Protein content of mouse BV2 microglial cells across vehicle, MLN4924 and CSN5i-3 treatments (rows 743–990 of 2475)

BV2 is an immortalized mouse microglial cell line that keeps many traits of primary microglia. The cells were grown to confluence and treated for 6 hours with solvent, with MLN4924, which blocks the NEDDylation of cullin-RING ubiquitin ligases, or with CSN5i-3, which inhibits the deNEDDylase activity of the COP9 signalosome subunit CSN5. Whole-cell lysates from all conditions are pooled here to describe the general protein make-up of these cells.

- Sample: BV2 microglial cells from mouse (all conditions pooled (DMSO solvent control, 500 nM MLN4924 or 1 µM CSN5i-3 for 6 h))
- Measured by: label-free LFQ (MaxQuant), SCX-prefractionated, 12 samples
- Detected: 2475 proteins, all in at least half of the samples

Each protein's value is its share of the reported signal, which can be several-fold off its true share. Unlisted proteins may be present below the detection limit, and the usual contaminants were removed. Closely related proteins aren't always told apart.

Rcc1 [Q8VE37]: 130 ppm; Copg1 [Q9QZE5]: 130 ppm; Spr [Q91XH5]: 130 ppm; Naa50 [Q6PGB6]: 130 ppm; Psmd3 [P14685]: 130 ppm; Mtdh [Q80WJ7]: 130 ppm; Hprt1 [P00493]: 130 ppm; Uchl5 [Q9WUP7]: 130 ppm; Cyc1 [Q9D0M3]: 130 ppm, seen in 11 of 12; Dstn [Q9R0P5]: 130 ppm; Gsr [P47791]: 130 ppm; Ipo7 [Q9EPL8]: 130 ppm; Echs1 [Q8BH95]: 130 ppm; Arfgef2 [A2A5R2]: 130 ppm; Srsf2 [Q62093]: 130 ppm; Picalm [Q7M6Y3]: 130 ppm; Ahsa1 [Q8BK64]: 130 ppm; F13a1 [Q8BH61]: 130 ppm; Dnm1l [Q8K1M6]: 130 ppm; Tmpo [Q61029]: 130 ppm.
Plcg2 [Q8CIH5]: 130 ppm; Psmd14 [O35593]: 120 ppm; Heatr1 [G3X9B1]: 120 ppm; Arhgef2 [Q60875]: 120 ppm; Eif4e [P63073]: 120 ppm; Maoa [Q64133]: 120 ppm; Ipo9 [Q91YE6]: 120 ppm; Aifm1 [Q9Z0X1]: 120 ppm; Anxa7 [Q07076]: 120 ppm; Thrap3 [Q569Z6]: 120 ppm; Npepps [Q11011]: 120 ppm; Ecpas [Q6PDI5]: 120 ppm; Pabpc4 [A3KFU5]: 120 ppm; Cox6b1 [P56391]: 120 ppm; Aimp2 [Q8R010]: 120 ppm, seen in 11 of 12; Ddah1 [Q9CWS0]: 120 ppm; Psme3 [P61290]: 120 ppm; Kpna3 [O35344]: 120 ppm; Paics [Q9DCL9]: 120 ppm; Dbi [P31786]: 120 ppm, seen in 11 of 12.
Pabpn1 [Q8CCS6]: 120 ppm, seen in 11 of 12; Dync1li1 [Q8R1Q8]: 120 ppm; Acadl [P51174]: 120 ppm; Pum3 [Q8BKS9]: 120 ppm; Ptms [Q66JR8]: 120 ppm; Khdrbs1 [Q60749]: 120 ppm; Rac2 [Q05144]: 120 ppm; Ndrg1 [Q62433]: 120 ppm; Atp6v1h [Q8BVE3]: 120 ppm; Ndufs3 [Q9DCT2]: 120 ppm; Nutf2 [P61971]: 120 ppm, seen in 10 of 12; Tmed10 [Q9D1D4]: 120 ppm; Cox17 [P56394]: 120 ppm; Pfdn6 [Q03958]: 120 ppm; Bin2 [D3Z6Q9]: 120 ppm; Pfdn2 [O70591]: 120 ppm; Gar1 [Q9CY66]: 120 ppm; Txndc17 [Q9CQM5]: 120 ppm; Nln [Q91YP2]: 120 ppm; Znrd2 [P56873]: 120 ppm.
Eif3l [Q8QZY1]: 120 ppm; Tcea1 [P10711]: 120 ppm; Man2b1 [O09159]: 120 ppm; Stxbp2 [Q64324]: 110 ppm; Dctn2 [Q99KJ8]: 110 ppm; Rad23b [P54728]: 110 ppm; Dusp3 [Q9D7X3]: 110 ppm; Nup155 [Q99P88]: 110 ppm; Trnt1 [Q8K1J6]: 110 ppm; Dhx15 [O35286]: 110 ppm; Tpp1 [O89023]: 110 ppm; Aco1 [P28271]: 110 ppm; Rps24 [P62849]: 110 ppm; Cast [P51125]: 110 ppm; Hnrnpr [Q8VHM5]: 110 ppm; Myef2 [Q8C854]: 110 ppm; Ap3m1 [Q9JKC8]: 110 ppm; Psmb8 [P28063]: 110 ppm; Gstm2 [P15626]: 110 ppm; Ddost [O54734]: 110 ppm.
Tpm4 [Q6IRU2]: 110 ppm; Ybx3 [Q9JKB3]: 110 ppm; Atp6v1d [P57746]: 110 ppm; Vps26a [P40336]: 110 ppm; Cope [O89079]: 110 ppm; Atad3a [Q925I1]: 110 ppm; Ctss [O70370]: 110 ppm; Acod1 [P54987]: 110 ppm; Galk2 [Q68FH4]: 110 ppm; Fkbp15 [Q6P9Q6]: 110 ppm; Ap1b1 [O35643]: 110 ppm; Wdr36 [Q3TA68]: 110 ppm; Esyt1 [Q3U7R1]: 110 ppm; Otub1 [Q7TQI3]: 110 ppm; Eif3d [O70194]: 110 ppm; Cdv3 [Q4VAA2]: 100 ppm; Pmpca [Q9DC61]: 100 ppm; Acads [Q07417]: 100 ppm; Atp5if1 [O35143]: 100 ppm; Vps13c [Q8BX70]: 100 ppm.
Mcm7 [Q61881]: 100 ppm; Tpd52 [Q62393]: 100 ppm; Sgpl1 [Q8R0X7]: 100 ppm; Mcm3 [P25206]: 100 ppm; Ndufa4 [Q62425]: 100 ppm; Wdr77 [Q99J09]: 100 ppm; Helz2 [E9QAM5]: 100 ppm, seen in 6 of 12; Nucb1 [Q02819]: 100 ppm; Uchl3/Uchl4 [Q9JKB1]: 100 ppm; Cox5b [P19536]: 100 ppm; Wdr43 [Q6ZQL4]: 100 ppm; Sf1 [Q64213]: 100 ppm; Smchd1 [Q6P5D8]: 100 ppm; Eif3m [Q99JX4]: 100 ppm; Hadh [Q61425]: 100 ppm; Bzw1 [Q9CQC6]: 100 ppm; Dnajc13 [G3X922]: 100 ppm; Uso1 [Q9Z1Z0]: 100 ppm; Nap1l1 [P28656]: 100 ppm; Adss2 [P46664]: 100 ppm, seen in 11 of 12.
Efhd2 [Q9D8Y0]: 100 ppm; Strap [Q9Z1Z2]: 100 ppm; Cd63 [P41731]: 100 ppm; Hmgcl [P38060]: 100 ppm; Uba2 [Q9Z1F9]: 100 ppm; Snx12 [O70493]: 99 ppm; Ostf1 [Q62422]: 99 ppm; Pygb [Q8CI94]: 99 ppm; Atp5mf [P56135]: 99 ppm; Timm8a1 [Q9WVA2]: 98 ppm; Rnmt [Q9D0L8]: 98 ppm; Dbt [P53395]: 98 ppm; Rbm14 [Q8C2Q3]: 98 ppm; Arl8a [Q8VEH3]: 98 ppm; Ak3 [Q9WTP7]: 98 ppm; Chd4 [Q6PDQ2]: 98 ppm; Pdcd5 [P56812]: 97 ppm; Sucla2 [Q9Z2I9]: 97 ppm; Mrpl12 [Q9DB15]: 97 ppm; Myg1 [Q9JK81]: 97 ppm.
Afg3l2 [Q8JZQ2]: 97 ppm; Dnaja2 [Q9QYJ0]: 97 ppm; Eif3e [P60229]: 96 ppm; Tsn [Q62348]: 96 ppm; Hmgb2 [P30681]: 96 ppm; Mapre1 [Q61166]: 96 ppm; Eif1 [P48024]: 95 ppm; Srrm2 [Q8BTI8]: 95 ppm; Ubap2l [Q80X50]: 95 ppm; Hsd17b12 [O70503]: 95 ppm; Ube2m [P61082]: 95 ppm; Vps4b [P46467]: 94 ppm; Igf2r [Q07113]: 93 ppm; Cd68 [P31996]: 93 ppm; Calu [O35887]: 93 ppm; Ddx39a [Q8VDW0]: 93 ppm; Clta [O08585]: 93 ppm, seen in 11 of 12; Magohb/Magoh [Q9CQL1]: 93 ppm; Ndufa13 [Q9ERS2]: 93 ppm; Pbdc1 [Q9D0B6]: 93 ppm.
Xpo1 [Q6P5F9]: 92 ppm; Adrm1 [Q9JKV1]: 92 ppm; Tuba1c/Tuba8 [P68373]: 92 ppm; Eif3k [Q9DBZ5]: 92 ppm; Supt16h [Q920B9]: 91 ppm; Nhp2 [Q9CRB2]: 90 ppm; Lpxn [Q99N69]: 90 ppm; Gbe1 [Q9D6Y9]: 90 ppm; S100a13 [P97352]: 90 ppm; Ilf2 [Q9CXY6]: 90 ppm; Ptpn1 [P35821]: 90 ppm; Afg2a [Q3UMC0]: 90 ppm; Csnk2b [P67871]: 89 ppm; Cbr1 [P48758]: 89 ppm; Snrpe [P62305]: 89 ppm; Naxe [Q8K4Z3]: 88 ppm; Fcgr3 [P08508]: 88 ppm, seen in 11 of 12; Samhd1 [Q60710]: 88 ppm; Mtatp8 [P03930]: 88 ppm, seen in 11 of 12; Bola2 [Q8BGS2]: 88 ppm, seen in 11 of 12.
Adss1 [P28650]: 87 ppm; Psmd7 [P26516]: 87 ppm; Cops2 [P61202]: 87 ppm; Hk1 [P17710]: 87 ppm; Cpt2 [P52825]: 87 ppm; Pmpcb [Q9CXT8]: 86 ppm; Pafah1b1 [P63005]: 86 ppm; Acadm [P45952]: 86 ppm; Eif4h [Q9WUK2]: 86 ppm; Uggt1 [Q6P5E4]: 86 ppm; Sf3b2 [Q3UJB0]: 86 ppm; Gclm [O09172]: 85 ppm; Slc25a11 [Q9CR62]: 85 ppm; Rsu1 [Q01730]: 85 ppm; Clint1 [Q99KN9]: 85 ppm; Cbx3 [P23198]: 85 ppm; Copz1 [P61924]: 84 ppm; Cops4 [O88544]: 84 ppm; Acsl4 [Q9QUJ7]: 84 ppm; Prpf4 [Q9DAW6]: 84 ppm.
Renbp [P82343]: 84 ppm; Sh3bgrl [Q9JJU8]: 83 ppm; Arhgap1 [Q5FWK3]: 83 ppm; Ckap4 [Q8BMK4]: 83 ppm; Pepd [Q11136]: 83 ppm; Arpc5l [Q9D898]: 83 ppm; Gmfb [Q9CQI3]: 82 ppm; Chchd3 [Q9CRB9]: 82 ppm; Kcnab2 [P62482]: 81 ppm; Acin1 [Q9JIX8]: 81 ppm; Rab10 [P61027]: 81 ppm; Prpf40a [Q9R1C7]: 81 ppm; Scamp3 [O35609]: 81 ppm; Mtrex [Q9CZU3]: 81 ppm; Anxa11 [P97384]: 80 ppm; Thoc2 [B1AZI6]: 80 ppm; Psmg3 [Q9CZH3]: 80 ppm; Igf2bp2 [Q5SF07]: 80 ppm; Ssrp1 [Q08943]: 80 ppm, seen in 11 of 12; Gfm1 [Q8K0D5]: 80 ppm.
Lta4h [P24527]: 79 ppm; Acot7 [Q91V12]: 79 ppm; Ddx46 [Q569Z5]: 79 ppm; Aldh3b1 [Q80VQ0]: 79 ppm; Twf1 [Q91YR1]: 79 ppm; Fubp3 [A2AJ72]: 79 ppm; Pdhx [Q8BKZ9]: 79 ppm; Glo1 [Q9CPU0]: 78 ppm; Atp5pb [Q9CQQ7]: 78 ppm, seen in 11 of 12; Ubtf [P25976]: 78 ppm, seen in 11 of 12; Hexa [P29416]: 77 ppm; Srp68 [Q8BMA6]: 77 ppm; Dis3 [Q9CSH3]: 77 ppm; Cpsf6 [Q6NVF9]: 76 ppm; Cdk18/Cdk17 [Q04899]: 76 ppm; Rhog [P84096]: 76 ppm; Bub3 [Q9WVA3]: 75 ppm; Dpysl2 [O08553]: 75 ppm; Dnpep [Q9Z2W0]: 75 ppm; Ddx18 [Q8K363]: 75 ppm.
Naa15 [Q80UM3]: 75 ppm; Ddx23 [D3Z0M9]: 74 ppm; Safb [D3YXK2]: 74 ppm; Grhpr [Q91Z53]: 74 ppm; Noc2l [Q9WV70]: 74 ppm; Txndc12 [Q9CQU0]: 74 ppm, seen in 11 of 12; Blmh [Q8R016]: 74 ppm; Brix1 [Q9DCA5]: 73 ppm.